**Protein content of HCT116 human colorectal carcinoma cells with degron-tagged C1orf109, short DMSO control (1 to 541 of 4875)**

These are HCT116 human colorectal carcinoma cells in which endogenous C1orf109 carries an FKBP12F36V degron tag, so that the dTAG-V1 molecule can trigger its rapid degradation. C1orf109 is one subunit of the 55LCC complex, which also contains SPATA5, SPATA5L1 and CINP and has been linked to ribosome maturation and genome maintenance. This sample was exposed only to the DMSO solvent, for 6 h.

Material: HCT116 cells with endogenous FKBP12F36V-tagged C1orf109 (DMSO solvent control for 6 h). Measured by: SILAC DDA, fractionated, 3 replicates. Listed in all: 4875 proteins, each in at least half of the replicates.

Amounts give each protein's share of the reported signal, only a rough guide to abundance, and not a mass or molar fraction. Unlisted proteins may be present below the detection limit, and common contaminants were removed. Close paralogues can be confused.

ACTG1: 2.1%; KRT8: 1.7%; KRT18: 1.5%; KRT19: 1.1%; HSPD1: 1%; ANXA2: 0.99%; PLEC: 0.82%; EZR: 0.78%; AHNAK: 0.73%; EEF1A1/EEF1A1P5: 0.62%; LMNA: 0.61%; ENO1: 0.6%; NPM1: 0.54%; H2BC21/H2BC11: 0.54%; PKM: 0.51%; TUBA1C: 0.51%; FASN: 0.51%; GAPDH: 0.51%; HSP90AA1: 0.49%; S100A6: 0.46%; MDH2: 0.45%; H4C1: 0.45%; HSP90AB1: 0.44%; TPI1: 0.44%; HSPA5: 0.43%; NCL: 0.43%.
HNRNPA2B1: 0.42%; PGK1: 0.41%; TUBB4B: 0.4%; FLNB: 0.38%; ATP5F1B: 0.37%; TUFM: 0.37%; FLNA: 0.37%; ATP5F1A: 0.35%; HNRNPM: 0.35%; EEF2: 0.35%; P4HB: 0.34%; ACTN4: 0.33%; HSPA8: 0.33%; AKAP12: 0.32%; TKT: 0.32%; ALDOA: 0.31%; H3-7: 0.31%; LRPPRC: 0.3%; H1-2: 0.3%; MYH9: 0.29%; CSE1L: 0.28%; PRDX1: 0.28%; ANXA1: 0.27%; HNRNPU: 0.27%; H2AX/H2AC1: 0.26%; NME2: 0.25%.
HNRNPK: 0.25%; HSP90B1: 0.25%; CFL1: 0.25%; HSPA9: 0.25%; ANXA5: 0.24%; PRKDC: 0.24%; CCT2: 0.24%; PDIA3: 0.24%; S100A4: 0.23%; SFN: 0.23%; HNRNPA1/HNRNPA1L2/HNRNPA1L3: 0.23%; XRCC6: 0.22%; LDHB: 0.21%; EEF1G: 0.21%; PDIA4: 0.2%; PPIB: 0.2%; LDHA: 0.2%; CCT6A: 0.19%; PPIA: 0.19%; DHX9: 0.18%; RPL6: 0.18%; CCT5: 0.18%; HNRNPD: 0.18%; YWHAZ: 0.18%; HSPE1: 0.17%; CCT8: 0.17%.
TPM3: 0.17%; EIF5A/EIF5AL1: 0.17%; SPTAN1: 0.17%; PHB1: 0.17%; CLTC: 0.17%; ATP1A1: 0.17%; SFPQ: 0.17%; RPS3A: 0.16%; HADHA: 0.16%; ACLY: 0.16%; HSPA1B/HSPA1A: 0.16%; CCT4: 0.16%; RPS4X: 0.15%; CCT3: 0.15%; STIP1: 0.15%; PARP1: 0.15%; SPTBN1: 0.15%; MAP4: 0.15%; SLC25A6: 0.15%; CCT7: 0.14%; DYNC1H1: 0.14%; HSPE1-MOB4: 0.14%; DDX5: 0.14%; YWHAE: 0.14%; ILF3: 0.14%; HNRNPA3: 0.14%.
RPL3: 0.14%; EIF4G1: 0.14%; ACTBL2: 0.14%; AHCY: 0.13%; XRCC5: 0.13%; TOP1: 0.13%; ACTN1: 0.13%; RRBP1: 0.13%; TXN: 0.13%; PRDX2: 0.13%; LGALS1: 0.13%; MSN: 0.13%; UBA1: 0.13%; EIF3A: 0.13%; RPL4: 0.13%; SERBP1: 0.13%; HNRNPL: 0.13%; LMNB2: 0.13%; ITGB4: 0.13%; HMGB1: 0.12%; PRDX6: 0.12%; PTMA: 0.12%; RPS27A: 0.12%; LTA4H: 0.12%; HSPA4: 0.12%; VCP: 0.12%.
PHB2: 0.12%; IMMT: 0.12%; IQGAP1: 0.12%; PSAP: 0.12%; NPEPPS: 0.12%; SHMT2: 0.12%; RPL10A: 0.12%; CANX: 0.11%; ANXA3: 0.11%; CALM3/CALM2/CALM1: 0.11%; RPS20: 0.11%; PARK7: 0.11%; CTNNA1: 0.11%; HYOU1: 0.11%; MTAP: 0.11%; HNRNPC: 0.11%; G6PD: 0.11%; RPS15: 0.11%; NONO: 0.11%; GSTP1: 0.11%; RPN1: 0.11%; SRSF1: 0.11%; VDAC1: 0.11%; CS: 0.11%; CROCC: 0.11%; PTBP1: 0.11%.
SNRNP200: 0.11%; GARS1: 0.11%; RPL18: 0.11%; EPRS1: 0.1%; ABHD10: 0.1%; VCL: 0.1%; HNRNPA0: 0.1%; PA2G4: 0.1%; RSL1D1: 0.1%; TLN1: 0.1%; H2BC4/H2BC12: 0.1%; RPS2: 0.1%; FLNC: 0.1%; GANAB: 0.1%; RPS10: 0.1%; ATP1B3: 0.099%; H2AZ2/H2AZ1: 0.099%; CKB: 0.099%; RAN: 0.099%; IDH1: 0.098%; SF3B1: 0.098%; MATR3: 0.097%; PPP2R1A: 0.097%; EEF1A2: 0.096%; KPNB1: 0.096%; HADHB: 0.096%.
CAP1: 0.095%; RAB1A: 0.095%; MYOF: 0.095%; PCNA: 0.094%; TCP1: 0.094%; SLC25A3: 0.094%; RARS1: 0.093%; LMNB1: 0.093%; ALDH18A1: 0.093%; FSCN1: 0.092%; SRSF2: 0.092%; RPL5: 0.092%; UQCRC1: 0.091%; PSMD2: 0.091%; RPL8: 0.091%; SRRM2: 0.091%; DDX21: 0.09%; MACROH2A1: 0.09%; ATIC: 0.09%; PRPF8: 0.089%; VARS1: 0.089%; DHX15: 0.088%; SSRP1: 0.088%; PYCR1: 0.088%; SYNCRIP: 0.088%; TALDO1: 0.088%.
HDAC7: 0.087%; ACADVL: 0.087%; NQO1: 0.087%; DDX39B: 0.086%; TPR: 0.086%; TRIM28: 0.086%; TUBB2A/TUBB2B: 0.085%; AARS1: 0.085%; DDX3X: 0.085%; ATP5PD: 0.084%; ACAT1: 0.084%; IMPDH2: 0.084%; SLC2A1: 0.084%; IDH3A: 0.083%; RPS18: 0.083%; HSPB1: 0.083%; RBMX: 0.083%; RPLP0/RPLP0P6: 0.082%; WDR1: 0.082%; HMGN3: 0.081%; MYBBP1A: 0.081%; ETFB: 0.081%; RPL23: 0.081%; GOT2: 0.08%; PYGL: 0.08%; GLO1: 0.08%.
SLC3A2: 0.08%; MIF: 0.08%; DSP: 0.08%; RPL7A: 0.08%; CALR: 0.079%; RAB11B: 0.079%; HMGA1: 0.079%; PABPC1/PABPC3: 0.077%; RPS19: 0.077%; EIF4A1: 0.076%; RPS9: 0.076%; NOP56: 0.075%; TFRC: 0.075%; VDAC2: 0.075%; GRPEL1: 0.075%; PDCD6IP: 0.074%; KHSRP: 0.074%; H3C15/H3-4/H3C1: 0.073%; MKI67: 0.073%; NUMA1: 0.073%; PSMC4: 0.073%; GSR: 0.073%; DBN1: 0.072%; ANXA6: 0.072%; RPS12: 0.072%; ETFA: 0.071%.
FARSB: 0.071%; PRDX3: 0.071%; ITGA3: 0.071%; LIMA1: 0.071%; RPL7: 0.071%; IGF2BP3: 0.07%; CAND1: 0.07%; MT-CO2: 0.07%; RPS14: 0.069%; IPO5: 0.069%; SND1: 0.069%; RPL13: 0.069%; RPL17: 0.068%; PSMA1: 0.068%; CRABP2: 0.068%; RPL26: 0.068%; PSAT1: 0.068%; DDB1: 0.067%; ACSL5: 0.067%; GCN1: 0.067%; ILF2: 0.067%; PDCD11: 0.066%; SF3B2: 0.066%; EPPK1: 0.066%; TPT1: 0.066%; HSD17B10: 0.066%.
GSTO1: 0.066%; PUF60: 0.066%; HSPA6: 0.066%; DDX46: 0.066%; RPL11: 0.066%; PFKP: 0.065%; RPL13A: 0.065%; PSMA5: 0.065%; RPL32: 0.065%; AK2: 0.065%; ITPRID2: 0.065%; CD44: 0.064%; RPSA: 0.064%; BANF1: 0.064%; FKBP4: 0.064%; YWHAG: 0.064%; RUVBL1: 0.064%; RBM14: 0.064%; GLG1: 0.064%; FAM3C: 0.064%; GLUD1/GLUD2: 0.064%; GDF15: 0.063%; SEPTIN9: 0.063%; PPL: 0.063%; ATP2A2: 0.063%; PAICS: 0.063%.
PSMA6: 0.063%; GDI2: 0.062%; RPLP2: 0.062%; HNRNPR: 0.062%; FBL: 0.062%; HNRNPH1: 0.062%; VAPA: 0.062%; RANBP2: 0.062%; COX4I1: 0.062%; RPL23A: 0.062%; EPHA2: 0.062%; GOT1: 0.061%; TMSB10: 0.061%; RUVBL2: 0.061%; PPA1: 0.061%; COPG1: 0.061%; ARF1/ARF3: 0.061%; RPS13: 0.061%; DPYSL5: 0.061%; UBE2N/UBE2NL: 0.061%; PSMC1: 0.06%; RPL12: 0.06%; RPS3: 0.06%; RPL28: 0.06%; COPB1: 0.06%; FAT1: 0.06%.
FABP5: 0.06%; USP5: 0.059%; MVP: 0.059%; PFN1: 0.059%; GSN: 0.059%; TARS1: 0.059%; BCAP31: 0.058%; PRKCSH: 0.058%; SF3B3: 0.057%; GPI: 0.057%; DLAT: 0.057%; NUDC: 0.057%; ALDH1A3: 0.057%; CTTN: 0.057%; RPS5: 0.057%; COPA: 0.056%; FDXR: 0.056%; PSMC5: 0.056%; CAD: 0.056%; EEF1D: 0.056%; RRP12: 0.056%; SDHA: 0.056%; LRRC59: 0.056%; RAD23B: 0.055%; SLC25A5: 0.055%; EIF4A3: 0.055%.
GTPBP4: 0.055%; CTNNB1: 0.055%; RPS17: 0.055%; RPL31: 0.055%; DARS1: 0.055%; NOP58: 0.055%; KIF5B: 0.055%; MDH1: 0.055%; RPL19: 0.055%; PSMD1: 0.055%; C1QBP: 0.055%; MYO6: 0.054%; CTNND1: 0.054%; RPS25: 0.054%; CSTB: 0.054%; RPL15: 0.054%; SUPT16H: 0.054%; IARS1: 0.054%; UQCRC2: 0.054%; HNRNPAB: 0.053%; GART: 0.053%; CDH3: 0.053%; SNRPD3: 0.053%; LONP1: 0.053%; YARS1: 0.053%; SSBP1: 0.053%.
MTHFD1: 0.053%; SF3A1: 0.053%; JUP: 0.052%; PSMC2: 0.052%; ITPR3: 0.052%; SNRNP70: 0.052%; RPL27: 0.052%; TRAP1: 0.052%; HINT1: 0.052%; CDC37: 0.052%; HDGF: 0.052%; DLD: 0.051%; OLA1: 0.051%; EFTUD2: 0.051%; TOMM70: 0.051%; PGAM1: 0.051%; PCBP2: 0.051%; TXNDC5: 0.051%; RPL27A: 0.05%; DDX1: 0.05%; TXNRD1: 0.05%; SSB: 0.05%; SORD: 0.05%; HARS1: 0.05%; APRT: 0.05%; DDT/DDTL: 0.05%.
TMSB4X: 0.05%; TACSTD2: 0.049%; RACK1: 0.049%; SRSF7: 0.049%; FH: 0.049%; KTN1: 0.049%; EEF1B2: 0.049%; RPS6: 0.049%; NOP2: 0.049%; RTCB: 0.049%; ALYREF: 0.049%; TJP1: 0.049%; CTSB: 0.049%; CLIC1: 0.049%; FTSJ3: 0.049%; PRDX5: 0.048%; MYO1C: 0.048%; HMGB2: 0.048%; G3BP1: 0.048%; VAT1: 0.048%; SERPINH1: 0.048%; CARS1: 0.048%; PLS3: 0.048%; CYB5B: 0.048%; TIMM44: 0.048%; MAGEB2: 0.047%.
RAB7A: 0.047%; PSME1: 0.047%; CAT: 0.047%; LUC7L2: 0.047%; AP2B1: 0.047%; NDUFS1: 0.047%; NOC3L: 0.047%; BCLAF1: 0.047%; RAC1: 0.047%; ST13/ST13P5/ST13P4: 0.047%; RPS7: 0.047%; PHGDH: 0.047%; ASS1: 0.047%; APEX1: 0.047%; SARS2: 0.047%; DSG2: 0.046%; ADAR: 0.046%; RANGAP1: 0.046%; TTLL12: 0.046%; SRRT: 0.046%; ACIN1: 0.046%; PSMD13: 0.046%; CSNK2A1/CSNK2A3: 0.046%; LAP3: 0.046%; IARS2: 0.046%; LARS1: 0.046%.
ATAD3B: 0.046%; TPD52L2: 0.046%; POR: 0.045%; EIF3B: 0.045%; PEBP1: 0.045%; RPS16: 0.045%; PRDX4: 0.045%; EIF2S1: 0.045%; RPS15A: 0.045%; QARS1: 0.045%; HSD17B4: 0.045%; RPL10: 0.045%; SEPTIN7: 0.045%; SLC16A3: 0.045%; PSMD11: 0.045%; CKAP4: 0.045%; COTL1: 0.045%; EIF2S3/EIF2S3B: 0.044%; ASNS: 0.044%; THRAP3: 0.044%; GMPS: 0.044%; USO1: 0.044%; FN1: 0.044%; HSPH1: 0.044%; ATP5PO: 0.043%; ANP32A: 0.043%.
RPS28: 0.043%; TCOF1: 0.043%; SAFB: 0.043%; PSMB1: 0.043%; SLC1A5: 0.043%; XPO1: 0.043%; HEATR1: 0.042%; HLA-A: 0.042%; PSMA7: 0.042%; UQCRFS1/UQCRFS1P1: 0.042%; ANP32B: 0.042%; EIF3L: 0.042%; SRSF3: 0.042%; EIF5B: 0.042%; ACTR3: 0.042%; NHERF1: 0.042%; HK1: 0.042%; LASP1: 0.042%; ACOT7: 0.041%; PSMD6: 0.041%; LRBA: 0.041%; GPD2: 0.041%; PPP1CA: 0.041%; U2AF2: 0.041%; CACYBP: 0.041%; AFG3L2: 0.041%.
GRHPR: 0.041%; RTRAF: 0.04%; B4DLN1 (Mitochondrial dicarboxylate carrier): 0.04%; MTHFD1L: 0.04%; PDIA6: 0.04%; TUBB3: 0.04%; PDP1: 0.04%; CPNE3: 0.04%; STOML2: 0.04%; CALU: 0.04%; OGDH: 0.04%; EIF3F: 0.039%; CDC42: 0.039%; NSUN2: 0.039%; ALDH1B1: 0.039%; VASP: 0.039%; NASP: 0.039%; PNN: 0.039%; ATP5F1C: 0.039%; HEXB: 0.039%; H0YHG0 (DnaJ homolog subfamily C member 14): 0.039%.

Cytoplasmic actin and the epithelial keratins 8, 18 and 19 head the list, consistent with a simple epithelial carcinoma. Abundant housekeeping proteins follow, including annexin A2, plectin, ezrin, elongation factor 1-alpha and glycolytic enzymes.